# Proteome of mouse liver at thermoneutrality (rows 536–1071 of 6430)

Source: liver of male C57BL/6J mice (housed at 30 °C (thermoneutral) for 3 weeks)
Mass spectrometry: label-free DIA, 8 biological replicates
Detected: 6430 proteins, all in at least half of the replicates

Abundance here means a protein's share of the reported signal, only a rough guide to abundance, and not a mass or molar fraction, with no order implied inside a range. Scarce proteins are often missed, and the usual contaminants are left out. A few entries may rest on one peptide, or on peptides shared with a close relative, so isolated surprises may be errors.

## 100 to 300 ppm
symbol,description
Aacs,Acetoacetyl-CoA synthetase
Aadat,"Kynurenine/alpha-aminoadipate aminotransferase, mitochondrial"
Aars1,"Alanine--tRNA ligase, cytoplasmic"
Abat,"4-aminobutyrate aminotransferase, mitochondrial"
Abcb11,Bile salt export pump
Abcb9,ABC-type oligopeptide transporter ABCB9
Acaca,Acetyl-CoA carboxylase 1
Acad11,Acyl-CoA dehydrogenase family member 11
Acad8,"Isobutyryl-CoA dehydrogenase, mitochondrial"
Acadsb,"Short/branched chain specific acyl-CoA dehydrogenase, mitochondrial"
Acbd5,Acyl-CoA-binding domain-containing protein 5
Acot13,Acyl-coenzyme A thioesterase 13
Acp1,Low molecular weight phosphotyrosine protein phosphatase
Acp5,Tartrate-resistant acid phosphatase type 5
Acsm5,"Acyl-coenzyme A synthetase ACSM5, mitochondrial"
Acss2,"Acetyl-coenzyme A synthetase, cytoplasmic"
Actr3,Actin-related protein 3
Acy3,N-acyl-aromatic-L-amino acid amidohydrolase (carboxylate-forming)
Adhfe1,"Hydroxyacid-oxoacid transhydrogenase, mitochondrial"
Adi1,Acireductone dioxygenase
Agmat,"Guanidino acid hydrolase, mitochondrial"
Ak4,"Adenylate kinase 4, mitochondrial"
Akr1b7/Akr1b8,Aldo-keto reductase family 1 member B7
Akr1c18,Aldo-keto reductase family 1 member C18
Akr1d1,Aldo-keto reductase family 1 member D1
Alad,Delta-aminolevulinic acid dehydratase
Aldh1b1,"Aldehyde dehydrogenase X, mitochondrial"
Aldh5a1,"Succinate-semialdehyde dehydrogenase, mitochondrial"
Aldoa,Fructose-bisphosphate aldolase A
Amacr,Alpha-methylacyl-CoA racemase
Amdhd1,Probable imidazolonepropionase
Amt,"Aminomethyltransferase, mitochondrial"
Ank3,Ankyrin-3
Anp32b,Acidic leucine-rich nuclear phosphoprotein 32 family member B
Anxa4,Annexin A4
Anxa7,Annexin A7
Ap2m1,AP-2 complex subunit mu
Ap3b1,AP-3 complex subunit beta-1
Apoa4,Apolipoprotein A-IV
Apoc3,Apolipoprotein C-III
Aqp1,Aquaporin-1
Arcn1,Coatomer subunit delta
Arf4/Arf1/Arf5/…,ADP-ribosylation factor 4
Arfgap2,ADP-ribosylation factor GTPase-activating protein 2
Arhgdia,Rho GDP-dissociation inhibitor 1
Arpc3,Actin-related protein 2/3 complex subunit 3
Arpc4,Actin-related protein 2/3 complex subunit 4
Arpc5,Actin-related protein 2/3 complex subunit 5
Asap3,"Arf-GAP with SH3 domain, ANK repeat and PH domain-containing protein 3"
Aspg,60 kDa lysophospholipase
Atic,Bifunctional purine biosynthesis protein ATIC
Atl3,Atlastin-3
Atp1a3/Atp1a2/Atp1a1,Sodium/potassium-transporting ATPase subunit alpha-3
Atp4a/Atp1a3/Atp1a2/…,Potassium-transporting ATPase alpha chain 1
Atp5f1e,"ATP synthase F(1) complex subunit epsilon, mitochondrial"
Atp5mg,"ATP synthase F(0) complex subunit g, mitochondrial"
Atp5mj,"ATP synthase F(0) complex subunit j, mitochondrial"
Atp5mk,"ATP synthase F(0) complex subunit k, mitochondrial"
Atp6v0d1,V-type proton ATPase subunit d 1
Bckdha,"2-oxoisovalerate dehydrogenase subunit alpha, mitochondrial"
Bckdhb,"2-oxoisovalerate dehydrogenase subunit beta, mitochondrial"
Blmh,Bleomycin hydrolase
Bpgm,Bisphosphoglycerate mutase
Brcc3,Lys-63-specific deubiquitinase BRCC36
Bsg,Basigin
Btf3l4,Transcription factor BTF3 homolog 4
C3,Complement C3
Ca1,Carbonic anhydrase 1
Ca2,Carbonic anhydrase 2
Calu,Calumenin
Cand1,Cullin-associated NEDD8-dissociated protein 1
Capza1/Capza2,F-actin-capping protein subunit alpha-1
Capza2,F-actin-capping protein subunit alpha-2
Capzb,F-actin-capping protein subunit beta
Carhsp1,Calcium-regulated heat stable protein 1
Cbln4,Cerebellin-4
Cct2,T-complex protein 1 subunit beta
Cct3,T-complex protein 1 subunit gamma
Cct4,T-complex protein 1 subunit delta
Cct5,T-complex protein 1 subunit epsilon
Cct6a,T-complex protein 1 subunit zeta
Cct7,T-complex protein 1 subunit eta
Cdc42,Cell division control protein 42 homolog
Cept1,Choline/ethanolaminephosphotransferase 1
Cers2,Ceramide synthase 2
Cfap74,Cilia- and flagella-associated protein 74
Chchd2,Coiled-coil-helix-coiled-coil-helix domain-containing protein 2
Chchd3,MICOS complex subunit Mic19
Clta,Clathrin light chain A
Cltc,Clathrin heavy chain 1
Clu,Clusterin
Clybl,"Citramalyl-CoA lyase, mitochondrial"
Cmbl,Carboxymethylenebutenolidase homolog
Cnbp,CCHC-type zinc finger nucleic acid binding protein
Cndp2,Cytosolic non-specific dipeptidase
Cnpy2,Protein canopy homolog 2
Cnrip1,CB1 cannabinoid receptor-interacting protein 1
Coasy,Bifunctional coenzyme A synthase
Col1a1,Collagen alpha-1(I) chain
Copa,Coatomer subunit alpha
Copb1,Coatomer subunit beta
Coq8a,"Atypical kinase COQ8A, mitochondrial"
Coq9,"Ubiquinone biosynthesis protein COQ9, mitochondrial"
Cp,Ceruloplasmin
Cpox,"Oxygen-dependent coproporphyrinogen-III oxidase, mitochondrial"
Cpt1a,"Carnitine O-palmitoyltransferase 1, liver isoform"
Creg1,Protein CREG1
Crip2,Cysteine-rich protein 2
Crot,Peroxisomal carnitine O-octanoyltransferase
Cstb,Cystatin-B
Ctsa,Lysosomal protective protein
Ctsz,Cathepsin Z
Cttn,Src substrate cortactin
Cyct/Cycs,"Cytochrome c, testis-specific"
Cyp1a1/Cyp1a2,Cytochrome P450 1A1
Cyp1a2,Cytochrome P450 1A2
Cyp2a4/Cyp2a5,Cytochrome P450 2A4
Cyp2c40,Cytochrome P450 2C40
Cyp2c54,Cytochrome P450 2C54
Cyp2d11,Cytochrome P450 2D11
Cyp3a13,Cytochrome P450 3A13
Cyp4a14,Cytochrome P450 4A14
Cyp4v2,Cytochrome P450 4V2
Dad1,Dolichyl-diphosphooligosaccharide--protein glycosyltransferase subunit DAD1
Dars1,"Aspartate--tRNA ligase, cytoplasmic"
Dcxr,L-xylulose reductase
Ddah1,"N(G),N(G)-dimethylarginine dimethylaminohydrolase 1"
Ddah2/Ddah1,Putative hydrolase DDAH2
Ddi2,Protein DDI1 homolog 2
Ddx17/Ddx5,Probable ATP-dependent RNA helicase DDX17
Ddx39a/Ddx39b,ATP-dependent RNA helicase DDX39A
Ddx3y/Ddx3x,ATP-dependent RNA helicase DDX3Y
Ddx5,Probable ATP-dependent RNA helicase DDX5
Dhfr,Dihydrofolate reductase
Dhrs1,Dehydrogenase/reductase SDR family member 1
Dnaja1,DnaJ homolog subfamily A member 1
Dnaja3,"DnaJ homolog subfamily A member 3, mitochondrial"
Dnajc3,DnaJ homolog subfamily C member 3
Dnpep,Aspartyl aminopeptidase
Dpp4,Dipeptidyl peptidase 4
Dpyd,Dihydropyrimidine dehydrogenase [NADP(+)]
Dstn,Destrin
Dynll2,"Dynein light chain 2, cytoplasmic"
Ebp,"3-beta-hydroxysteroid-Delta(8),Delta(7)-isomerase"
Ech1,"Delta(3,5)-Delta(2,4)-dienoyl-CoA isomerase, mitochondrial"
Echdc1,Ethylmalonyl-CoA decarboxylase
Echdc2,"Enoyl-CoA hydratase domain-containing protein 2, mitochondrial"
Echdc3,"Enoyl-CoA hydratase domain-containing protein 3, mitochondrial"
Ehd3,EH domain-containing protein 3
Eif1/Eif1b,Eukaryotic translation initiation factor 1
Eif2s1,Eukaryotic translation initiation factor 2 subunit 1
Eif2s3x/Eif2s3y,"Eukaryotic translation initiation factor 2 subunit 3, X-linked"
Eif3a,Eukaryotic translation initiation factor 3 subunit A
Eif4a1,Eukaryotic initiation factor 4A-I
Eif4a2/Eif4a1,Eukaryotic initiation factor 4A-II
Eif4b,Eukaryotic translation initiation factor 4B
Eif4g1,Eukaryotic translation initiation factor 4 gamma 1
Eif4h,Eukaryotic translation initiation factor 4H
Eif6,Eukaryotic translation initiation factor 6
Elob,Elongin-B
Endog,"Endonuclease G, mitochondrial"
Eno3,Beta-enolase
Erp44,Endoplasmic reticulum resident protein 44
Etnppl,Ethanolamine-phosphate phospho-lyase
Fabp2,"Fatty acid-binding protein, intestinal"
Fabp4,"Fatty acid-binding protein, adipocyte"
Fahd1,"Oxaloacetate tautomerase FAHD1, mitochondrial"
Fahd2a,"Oxaloacetate tautomerase Fahd2a, mitochondrial"
Fbl,rRNA 2'-O-methyltransferase fibrillarin
Fech,"Ferrochelatase, mitochondrial"
Fga,Fibrinogen alpha chain
Fgb,Fibrinogen beta chain
Fkbp3,Peptidyl-prolyl cis-trans isomerase FKBP3
Flnb,Filamin-B
Fmo1,Flavin-containing monooxygenase 1
Fus,RNA-binding protein FUS
Fxyd1,Phospholemman
G3bp2/G3bp1,Ras GTPase-activating protein-binding protein 2
Gabarapl2/Gabarapl1/Gabarap,Gamma-aminobutyric acid receptor-associated protein-like 2
Galk1,Galactokinase
Gamt,Guanidinoacetate N-methyltransferase
Ganab,Neutral alpha-glucosidase AB
Gcat,"2-amino-3-ketobutyrate coenzyme A ligase, mitochondrial"
Gchfr,GTP cyclohydrolase 1 feedback regulatory protein
Gck,Hexokinase-4
Gckr,Glucokinase regulatory protein
Gcn1,Stalled ribosome sensor GCN1
Gcsh,"Glycine cleavage system H protein, mitochondrial"
Gdi1/Gdi2,Rab GDP dissociation inhibitor alpha
Gk,Glycerol kinase
Gldc,"Glycine dehydrogenase (decarboxylating), mitochondrial"
Glod4,Glyoxalase domain-containing protein 4
Glrx3,Glutaredoxin-3
Glrx5,"Glutaredoxin-related protein 5, mitochondrial"
Gls2,"Glutaminase liver isoform, mitochondrial"
Glyctk,Glycerate kinase
Gpam,"Glycerol-3-phosphate acyltransferase 1, mitochondrial"
Gphn,Gephyrin
Gpt2/Gpt,Alanine aminotransferase 2
Grpel1,"GrpE protein homolog 1, mitochondrial"
Gsr,"Glutathione reductase, mitochondrial"
Gss,Glutathione synthetase
Gstk1,Glutathione S-transferase kappa 1
Gstm2/Gstm3/Gstm4,Glutathione S-transferase Mu 2
Gstm3,Glutathione S-transferase Mu 3
Gstt3,Glutathione S-transferase theta-3
Gtf3c4,General transcription factor 3C polypeptide 4
Gulo,L-gulonolactone oxidase
H2-D1/H2-Q10/H2-K1,"H-2 class I histocompatibility antigen, alpha chain"
H2-K1,"H-2 class I histocompatibility antigen, K-B alpha chain"
H2-Q10/H2-D1/H2-K1,"H-2 class I histocompatibility antigen, Q10 alpha chain"
H6pd,GDH/6PGL endoplasmic bifunctional protein
Hao1,2-Hydroxyacid oxidase 1
Hdgf,Hepatoma-derived growth factor
Hdlbp,Vigilin
Hebp1,Heme-binding protein 1
Hexa,Beta-hexosaminidase subunit alpha
Hibch,"3-hydroxyisobutyryl-CoA hydrolase, mitochondrial"
Hnrnpa3,Heterogeneous nuclear ribonucleoprotein A3
Hnrnpab,Heterogeneous nuclear ribonucleoprotein A/B
Hnrnpc,Heterogeneous nuclear ribonucleoproteins C1/C2
Hnrnpd,Heterogeneous nuclear ribonucleoprotein D0
Hnrnpf,Heterogeneous nuclear ribonucleoprotein F
Hnrnph1/Hnrnph2,Heterogeneous nuclear ribonucleoprotein H
Hnrnpk,Heterogeneous nuclear ribonucleoprotein K
Hprt1,Hypoxanthine-guanine phosphoribosyltransferase
Hpx,Hemopexin
Hsd17b12,Very-long-chain 3-oxoacyl-CoA reductase
Hsd17b2,Estradiol 17-beta-dehydrogenase 2
Hsd17b8,(3R)-3-hydroxyacyl-CoA dehydrogenase
Hsd3b5,NADPH-dependent 3-keto-steroid reductase Hsd3b5
Hsd3b6/Hsd3b1/Hsd3b2/…,3 beta-hydroxysteroid dehydrogenase/Delta 5-->4-isomerase type 6
Hspa4,Heat shock 70 kDa protein 4
Hyou1,Hypoxia up-regulated protein 1
Iah1,Isoamyl acetate-hydrolyzing esterase 1 homolog
Ide,Insulin-degrading enzyme
Idh3a,"Isocitrate dehydrogenase [NAD] subunit alpha, mitochondrial"
Idi1,Isopentenyl-diphosphate Delta-isomerase 1
Ido2,"Indoleamine 2,3-dioxygenase 2"
Iigp1,Interferon-inducible GTPase 1
Immt,MICOS complex subunit Mic60
Iqgap2,Ras GTPase-activating-like protein IQGAP2
Isg15,Ubiquitin-like protein ISG15
Itgb1,Integrin beta-1
Itpr2,"Inositol 1,4,5-trisphosphate-gated calcium channel ITPR2"
Iyd,Iodotyrosine deiodinase 1
Kmo,Kynurenine 3-monooxygenase
Kng1,Kininogen-1
Kpna1,Importin subunit alpha-5
Kyat1,Kynurenine--oxoglutarate transaminase 1
Lactb,"Serine beta-lactamase-like protein LACTB, mitochondrial"
Lasp1,LIM and SH3 domain protein 1
Lcp1,Plastin-2
Letm1,Mitochondrial proton/calcium exchanger protein
Lgals9,Galectin-9
Lipa,Lysosomal acid lipase/cholesteryl ester hydrolase
Lman1,Protein ERGIC-53
Lman2,Vesicular integral-membrane protein VIP36
Lmna,Prelamin-A/C
Lmnb1/Lmnb2/Lmna,Lamin-B1
Lonp1,"Lon protease homolog, mitochondrial"
Lpcat3,Lysophospholipid acyltransferase 5
Lrpprc,"Leucine-rich PPR motif-containing protein, mitochondrial"
Lta4h,Leukotriene A-4 hydrolase
Lypla1,Acyl-protein thioesterase 1
Macroh2a1,Core histone macro-H2A.1
Macroh2a2/Macroh2a1,Core histone macro-H2A.2
Mal2,Protein MAL2
Manf,Mesencephalic astrocyte-derived neurotrophic factor
Maoa,Amine oxidase [flavin-containing] A
Mavs,Mitochondrial antiviral-signaling protein
Mccc1,"Methylcrotonoyl-CoA carboxylase subunit alpha, mitochondrial"
Mccc2,"Methylcrotonoyl-CoA carboxylase beta chain, mitochondrial"
Mcfd2,Multiple coagulation factor deficiency protein 2 homolog
Mecr,"Enoyl-[acyl-carrier-protein] reductase, mitochondrial"
Med4,Mediator of RNA polymerase II transcription subunit 4
Mix23,Protein MIX23
Mmut,"Methylmalonyl-CoA mutase, mitochondrial"
Mogs,Mannosyl-oligosaccharide glucosidase
Mpst,3-mercaptopyruvate sulfurtransferase
Mrpl12,Large ribosomal subunit protein bL12m
Msn/Rdx,Moesin
Mtarc1,Mitochondrial amidoxime-reducing component 1
Mtch2,Mitochondrial carrier homolog 2
Mtco1,Cytochrome c oxidase subunit 1
Mtdh,Protein LYRIC
Mthfd1l/Mthfd1,"Monofunctional C1-tetrahydrofolate synthase, mitochondrial"
Mtpn,Myotrophin
Mvp,Major vault protein
Myh11/Myh9,Myosin-11
Myh9,Myosin-9
Myl12b/Myl9,Myosin regulatory light chain 12B
Naca,"Nascent polypeptide-associated complex subunit alpha, muscle-specific form"
Nadk2,"NAD kinase 2, mitochondrial"
Nampt,Nicotinamide phosphoribosyltransferase
Naprt,Nicotinate phosphoribosyltransferase
Nars1,"Asparagine--tRNA ligase, cytoplasmic"
Nat8f1,N-acetyltransferase 8F1
Naxd,ATP-dependent (S)-NAD(P)H-hydrate dehydratase
Ndufa10,"NADH dehydrogenase [ubiquinone] 1 alpha subcomplex subunit 10, mitochondrial"
Ndufa12,NADH dehydrogenase [ubiquinone] 1 alpha subcomplex subunit 12
Ndufa13,NADH dehydrogenase [ubiquinone] 1 alpha subcomplex subunit 13
Ndufa2,NADH dehydrogenase [ubiquinone] 1 alpha subcomplex subunit 2
Ndufa3,NADH dehydrogenase [ubiquinone] 1 alpha subcomplex subunit 3
Ndufa6,NADH dehydrogenase [ubiquinone] 1 alpha subcomplex subunit 6
Ndufa7,NADH dehydrogenase [ubiquinone] 1 alpha subcomplex subunit 7
Ndufa8,NADH dehydrogenase [ubiquinone] 1 alpha subcomplex subunit 8
Ndufa9,"NADH dehydrogenase [ubiquinone] 1 alpha subcomplex subunit 9, mitochondrial"
Ndufab1,"Acyl carrier protein, mitochondrial"
Ndufb1,NADH dehydrogenase [ubiquinone] 1 beta subcomplex subunit 1
Ndufb10,NADH dehydrogenase [ubiquinone] 1 beta subcomplex subunit 10
Ndufb11,"NADH dehydrogenase [ubiquinone] 1 beta subcomplex subunit 11, mitochondrial"
Ndufb3,NADH dehydrogenase [ubiquinone] 1 beta subcomplex subunit 3
Ndufb4,NADH dehydrogenase [ubiquinone] 1 beta subcomplex subunit 4
Ndufb5,"NADH dehydrogenase [ubiquinone] 1 beta subcomplex subunit 5, mitochondrial"
Ndufb6,NADH dehydrogenase [ubiquinone] 1 beta subcomplex subunit 6
Ndufb7,NADH dehydrogenase [ubiquinone] 1 beta subcomplex subunit 7
Ndufb8,"NADH dehydrogenase [ubiquinone] 1 beta subcomplex subunit 8, mitochondrial"
Ndufc2,NADH dehydrogenase [ubiquinone] 1 subunit C2
Ndufs2,"NADH dehydrogenase [ubiquinone] iron-sulfur protein 2, mitochondrial"
Ndufs5,NADH dehydrogenase [ubiquinone] iron-sulfur protein 5
Ndufs6,"NADH dehydrogenase [ubiquinone] iron-sulfur protein 6, mitochondrial"
Ndufs7,"NADH dehydrogenase [ubiquinone] iron-sulfur protein 7, mitochondrial"
Ndufs8,"NADH dehydrogenase [ubiquinone] iron-sulfur protein 8, mitochondrial"
Ndufv1,"NADH dehydrogenase [ubiquinone] flavoprotein 1, mitochondrial"
Ndufv3,"NADH dehydrogenase [ubiquinone] flavoprotein 3, mitochondrial"
Nedd8,Ubiquitin-like protein NEDD8
Npm1,Nucleophosmin
Nsdhl,"Sterol-4-alpha-carboxylate 3-dehydrogenase, decarboxylating"
Nucb1,Nucleobindin-1
Ogdh,2-oxoglutarate dehydrogenase complex component E1
Oplah,5-oxoprolinase
Pa2g4,Proliferation-associated protein 2G4
Pabpc1,Polyadenylate-binding protein 1
Pacsin3,Protein kinase C and casein kinase II substrate protein 3
Paics,Bifunctional phosphoribosylaminoimidazole carboxylase/phosphoribosylaminoimidazole succinocarboxamide synthetase
Papss2,Bifunctional 3'-phosphoadenosine 5'-phosphosulfate synthase 2
Pcbp2,Poly(rC)-binding protein 2
Pck1,"Phosphoenolpyruvate carboxykinase, cytosolic [GTP]"
Pcyt2,Ethanolamine-phosphate cytidylyltransferase
Pdhb,"Pyruvate dehydrogenase E1 component subunit beta, mitochondrial"
Pdia5,Protein disulfide-isomerase A5
Pdlim1,PDZ and LIM domain protein 1
Pdxk,Pyridoxal kinase
Pecr,Peroxisomal trans-2-enoyl-CoA reductase
Pex1,Peroxisomal ATPase PEX1
Pgam2/Pgam1,Phosphoglycerate mutase 2
Pgd,"6-phosphogluconate dehydrogenase, decarboxylating"
Pgm5,Phosphoglucomutase-like protein 5
Phyh,"Phytanoyl-CoA dioxygenase, peroxisomal"
Pigr,Polymeric immunoglobulin receptor
Plpbp,Pyridoxal phosphate homeostasis protein
Pls3,Plastin-3
Pm20d1,N-fatty-acyl-amino acid synthase/hydrolase PM20D1
Pmm2,Phosphomannomutase 2
Pnp,Purine nucleoside phosphorylase
Pon3,Serum paraoxonase/lactonase 3
Ppa2,"Inorganic pyrophosphatase 2, mitochondrial"
Ppfibp2,Liprin-beta-2
Ppid,Peptidyl-prolyl cis-trans isomerase D
Ppp2r1a,Serine/threonine-protein phosphatase 2A 65 kDa regulatory subunit A alpha isoform
Preb,Guanine nucleotide-exchange factor SEC12
Prep,Prolyl endopeptidase
Prkcsh,Glucosidase 2 subunit beta
Prodh,"Proline dehydrogenase 1, mitochondrial"
Prodh2,Hydroxyproline dehydrogenase
Prxl2a,Peroxiredoxin-like 2A
Psma2,Proteasome subunit alpha type-2
Psma3,Proteasome subunit alpha type-3
Psma4,Proteasome subunit alpha type-4
Psma5,Proteasome subunit alpha type-5
Psma6,Proteasome subunit alpha type-6
Psmb1,Proteasome subunit beta type-1
Psmb2,Proteasome subunit beta type-2
Psmb6,Proteasome subunit beta type-6
Psmb7,Proteasome subunit beta type-7
Psmc1,26S proteasome regulatory subunit 4
Psmc3,26S proteasome regulatory subunit 6A
Psmc4,26S proteasome regulatory subunit 6B
Psmd1,26S proteasome non-ATPase regulatory subunit 1
Psmd12,26S proteasome non-ATPase regulatory subunit 12
Psmd2,26S proteasome non-ATPase regulatory subunit 2
Psme2,Proteasome activator complex subunit 2
Pter,N-acetyltaurine hydrolase
Ptges3,Prostaglandin E synthase 3
Ptgr2,Prostaglandin reductase 2
Ptgr3,Prostaglandin reductase-3
Ptma,Prothymosin alpha
Pura,Transcriptional activator protein Pur-alpha
Pxmp2,Peroxisomal membrane protein 2
Pycr3,Pyrroline-5-carboxylate reductase 3
Qprt,Nicotinate-nucleotide pyrophosphorylase [carboxylating]
Rab11b,Ras-related protein Rab-11B
Rab14,Ras-related protein Rab-14
Rab1a,Ras-related protein Rab-1A
Rab1b,Ras-related protein Rab-1B
Rab7a,Ras-related protein Rab-7a
Rac3/Rac1/Rac2,Ras-related C3 botulinum toxin substrate 3
Rack1,Small ribosomal subunit protein RACK1
Rad23a/Rad23b,UV excision repair protein RAD23 homolog A
Rad23b,UV excision repair protein RAD23 homolog B
Ran,GTP-binding nuclear protein Ran
Rap1a/Rap1b,Ras-related protein Rap-1A
Rdx,Radixin
Rhoc/Rhoa,Rho-related GTP-binding protein RhoC
Rmdn1,Regulator of microtubule dynamics protein 1
Rmdn3,Regulator of microtubule dynamics protein 3
Rnh1,Ribonuclease inhibitor
Rnpep,Aminopeptidase B
Rpl10,Large ribosomal subunit protein uL16
Rpl13a,Large ribosomal subunit protein uL13
Rpl18a,Large ribosomal subunit protein eL20
Rpl21,Large ribosomal subunit protein eL21
Rpl23,Large ribosomal subunit protein uL14
Rpl24,Large ribosomal subunit protein eL24
Rpl27,Large ribosomal subunit protein eL27
Rpl29,Large ribosomal subunit protein eL29
Rpl30,Large ribosomal subunit protein eL30
Rpl31,Large ribosomal subunit protein eL31
Rpl32,Large ribosomal subunit protein eL32
Rpl34,Large ribosomal subunit protein eL34
Rpl35,Large ribosomal subunit protein uL29
Rpl35a,Large ribosomal subunit protein eL33
Rpl36a,Large ribosomal subunit protein eL42
Rpl38,Large ribosomal subunit protein eL38
Rpl5,Large ribosomal subunit protein uL18
Rpl8,Large ribosomal subunit protein uL2
Rpl9,Large ribosomal subunit protein uL6
Rpn2,Dolichyl-diphosphooligosaccharide--protein glycosyltransferase subunit 2
Rps15a,Small ribosomal subunit protein uS8
Rps23,Small ribosomal subunit protein uS12
Rps26,Small ribosomal subunit protein eS26
Rps27/Rps27l,Small ribosomal subunit protein eS27
Rps27l,Small ribosomal subunit protein eS27-like
Rrbp1,Ribosome-binding protein 1
Rusf1,RUS family member 1
S100a13,Protein S100-A13
Samm50,Sorting and assembly machinery component 50 homolog
Sar1a/Sar1b,Small COPII coat GTPase SAR1A
Sars1,"Serine--tRNA ligase, cytoplasmic"
Scarb1,Scavenger receptor class B member 1
Scarb2,Lysosome membrane protein 2
Scd1,Acyl-CoA desaturase 1
Scly,Selenocysteine lyase
Scrn2,Secernin-2
Sdhc,"Succinate dehydrogenase cytochrome b560 subunit, mitochondrial"
Sds,L-serine dehydratase/L-threonine deaminase
Sec14l4,SEC14-like protein 4
Sec23a,Protein transport protein Sec23A
Sec31a,Protein transport protein Sec31A
Sec61a1/Sec61a2,Protein transport protein Sec61 subunit alpha isoform 1
Serbp1,SERPINE1 mRNA-binding protein 1
Serpina1b,Alpha-1-antitrypsin 1-2
Serpina1e,Alpha-1-antitrypsin 1-5
Serpinc1,Antithrombin-III
Set,Protein SET
Sfpq,"Splicing factor, proline- and glutamine-rich"
Sfxn1,Sideroflexin-1
Sh3bgrl,Adapter Sh3bgrl
Slc10a1,Hepatic sodium/bile acid cotransporter
Slc25a1,"Tricarboxylate transport protein, mitochondrial"
Slc25a10,Mitochondrial dicarboxylate carrier
Slc25a11,Mitochondrial 2-oxoglutarate/malate carrier protein
Slc25a22,Mitochondrial glutamate carrier 1
Slc27a5,Long-chain fatty acid transport protein 5
Slc4a1,Band 3 anion transport protein
Slco1a1,Solute carrier organic anion transporter family member 1A1
Slco1b2,Solute carrier organic anion transporter family member 1B2
Snd1,Staphylococcal nuclease domain-containing protein 1
Spcs1,Signal peptidase complex subunit 1
Sptan1,"Spectrin alpha chain, non-erythrocytic 1"
Sqor,"Sulfide:quinone oxidoreductase, mitochondrial"
Srm,Spermidine synthase
Srsf1,Serine/arginine-rich splicing factor 1
Srsf2,Serine/arginine-rich splicing factor 2
Srsf3,Serine/arginine-rich splicing factor 3
Srsf5/Srsf6/Srsf4,Serine/arginine-rich splicing factor 5
Srsf7,Serine/arginine-rich splicing factor 7
St13,Hsc70-interacting protein
Stbd1,Starch-binding domain-containing protein 1
Stt3a,Dolichyl-diphosphooligosaccharide--protein glycosyltransferase subunit STT3A
Stx5,Syntaxin-5
Syncrip,Heterogeneous nuclear ribonucleoprotein Q
Synj2bp,Synaptojanin-2-binding protein
Tagln2,Transgelin-2
Tars1,"Threonine--tRNA ligase 1, cytoplasmic"
Tbca,Tubulin-specific chaperone A
Tcp1,T-complex protein 1 subunit alpha
Tgm2,Protein-glutamine gamma-glutamyltransferase 2
Thrsp,Thyroid hormone-inducible hepatic protein
Timm8b,Mitochondrial import inner membrane translocase subunit Tim8 B
Timm9,Mitochondrial import inner membrane translocase subunit Tim9
Tmbim6,Bax inhibitor 1
Tmed10,Transmembrane emp24 domain-containing protein 10
Tmed5,Transmembrane emp24 domain-containing protein 5
Tmed9,Transmembrane emp24 domain-containing protein 9
Tmem205,Transmembrane protein 205
Tmem30b/Tmem30a,Cell cycle control protein 50B
Tmsb4x,Thymosin beta-4
Tor1aip2,Torsin-1A-interacting protein 2
Tpm1,Tropomyosin alpha-1 chain
Tpmt,Thiopurine S-methyltransferase
Tpp1,Tripeptidyl-peptidase 1
Tpp2,Tripeptidyl-peptidase 2
Tpt1,Translationally-controlled tumor protein
Ttc38,Tetratricopeptide repeat protein 38
Ttc39c,Tetratricopeptide repeat protein 39C
Ttpa,Alpha-tocopherol transfer protein
Tubb2a/Tubb2b,Tubulin beta-2A chain
Txn2,"Thioredoxin, mitochondrial"
Txndc17,Thioredoxin domain-containing protein 17
Txndc5,Thioredoxin domain-containing protein 5
Txnl1,Thioredoxin-like protein 1
Txnrd1,"Thioredoxin reductase 1, cytoplasmic"
Ube2k,Ubiquitin-conjugating enzyme E2 K
Ube2l3,Ubiquitin-conjugating enzyme E2 L3
Ubqln1,Ubiquilin-1
Ufc1,Ubiquitin-fold modifier-conjugating enzyme 1
Ufm1,Ubiquitin-fold modifier 1
Ugt1a9,UDP-glucuronosyltransferase 1A9
Ugt3a1/Ugt3a2,UDP-glucuronosyltransferase 3A1
Ugt3a2,UDP-glucuronosyltransferase 3A2
Upb1,Beta-ureidopropionase
Uqcr10,Cytochrome b-c1 complex subunit 9
Usp14,Ubiquitin carboxyl-terminal hydrolase 14
Usp5,Ubiquitin carboxyl-terminal hydrolase 5
Vapa,Vesicle-associated membrane protein-associated protein A
Vcl,Vinculin
Vdac2,Non-selective voltage-gated ion channel VDAC2
Vwa8,von Willebrand factor A domain-containing protein 8
Wdr1,WD repeat-containing protein 1
Xdh,Xanthine dehydrogenase/oxidase
Xylb,Xylulose kinase
Ybx1/Ybx3,Y-box-binding protein 1
Ywhae,14-3-3 protein epsilon
Ywhag,14-3-3 protein gamma